Sus scrofa PAFAH2 Platelet-activating factor acetylhydrolase

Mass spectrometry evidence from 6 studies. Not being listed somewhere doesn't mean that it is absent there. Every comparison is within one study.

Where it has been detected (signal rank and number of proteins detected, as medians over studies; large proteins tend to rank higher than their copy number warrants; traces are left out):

  pituitary gland: #2900 of 6400 (1 study)
  stomach pylorus: #2000 of 3000 (1 study)
  kidney: #2300 of 3300 (1 study)
  liver: #3200 of 5600 (1 study)
  pancreas: #3800 of 6500 (2 studies, 3400 to 4200)

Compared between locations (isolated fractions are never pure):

  jejunum vs proximal colon [gastrointestinal mucus of adult pig]: 1.3× higher (n=3)